**Atp13a1 – Endoplasmic reticulum transmembrane helix translocase, Rattus norvegicus [G3V7I3]**

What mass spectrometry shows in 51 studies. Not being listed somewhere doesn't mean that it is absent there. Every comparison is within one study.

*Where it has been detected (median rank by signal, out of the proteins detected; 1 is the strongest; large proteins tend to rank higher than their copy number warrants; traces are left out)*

* prostate — #390 of 3900 (1 study)
* Sertoli cells — #460 of 4400 (1 study)
* R28 cells — #500 of 4200 (1 study)
* biotube graft — #310 of 1600 (1 study)
* INS-1E cells — #850 of 6300 (2 studies, 550 to 1200)
* RCS cells — #740 of 3400 (1 study)
* INS-1 cells — #940 of 5000 (1 study)
* neocortex — #830 of 3300 (1 study)
* neurointermediate lobe of pituitary — #1400 of 7400 (2 studies)
* spermatocytes — #1100 of 4300 (1 study)
* spinal cord — #1300 of 6700 (2 studies, 1000 to 1600)
* spermatids — #1100 of 4200 (1 study)
* submandibular gland — #1200 of 4700 (1 study)
* NR8383 cells — #1400 of 6000 (1 study)
* lung — #1600 of 7600 (2 studies, 1300 to 2000)
* heart primordium — #1700 of 7200 (1 study)
* primitive heart tube — #1700 of 7100 (1 study)
* frontal cortex — #1800 of 5800 (2 studies, 1600 to 1900)
* astrocytes — #1400 of 3700 (1 study)
* liver — #1500 of 3700 (7 studies, 930 to 1800)
* cortical neurons — #1700 of 4700 (1 study)
* left atrium — #1900 of 5600 (1 study)
* testis — #2000 of 5600 (1 study)
* cardiac fibroblasts — #1400 of 2800 (1 study)
* PC12 cells — #1600 of 3600 (1 study)
* kidney — #2400 of 7300 (3 studies, 2100 to 3700)
* left ventricle — #2000 of 5400 (1 study)
* bone marrow mesenchymal stromal cells — #2400 of 7300 (1 study)
* right atrium — #2100 of 5700 (1 study)
* skeletal muscle — #1700 of 3400 (1 study)
* hippocampus — #2300 of 5600 (5 studies, 1700 to 3900)
* glomerulus — #2400 of 6200 (1 study)
* nucleus accumbens — #2400 of 5900 (2 studies, 1700 to 3000)
* cultured neuronal cells — #2400 of 6300 (1 study)
* kidney tubules — #2400 of 5900 (1 study)
* cardiomyocyte-neuron co-culture — #1600 of 2500 (1 study)
* cardiomyocytes — #2000 of 4000 (3 studies, 1600 to 2600)
* medial prefrontal cortex — #2200 of 4500 (1 study)
* heart — #3000 of 6400 (3 studies, 1600 to 3100)
* right ventricle — #2900 of 5300 (1 study)
* atrial cardiomyocytes — #2800 of 4400 (1 study)
* cerebellum molecular layer — #3200 of 5100 (1 study)
* cerebellar white matter — #3300 of 4900 (1 study)
* trigeminal ganglion — #3300 of 4800 (1 study)

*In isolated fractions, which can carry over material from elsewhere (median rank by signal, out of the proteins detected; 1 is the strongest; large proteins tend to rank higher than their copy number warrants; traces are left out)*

* L6 myoblasts, membranes — #76 of 6200 (1 study)
* INS-1E cells, membranes — #440 of 9300 (1 study)
* frontal cortex, synaptosomes — #1300 of 6700 (1 study)
* INS-1E cells, nucleus — #2200 of 9300 (1 study)

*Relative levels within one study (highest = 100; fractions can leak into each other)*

* fractions of INS-1E cells: membranes 100, whole 34, nucleus 16

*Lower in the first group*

* membrane-enriched fraction of rat L6 myoblast cell line differentiated into myotubes | 7-day myotubes vs undifferentiated myoblasts | 1.6-fold (n=3)

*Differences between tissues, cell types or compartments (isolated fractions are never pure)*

* Rattus norvegicus INS-1E cells | membrane fraction vs total lysate | 2.5-fold higher (n=3)
* Rattus norvegicus INS-1E cells | nucleus vs total lysate | 2.2-fold lower (n=3)
* heart tissue of rats | right atrium vs right ventricle | 1.7-fold higher (n=3)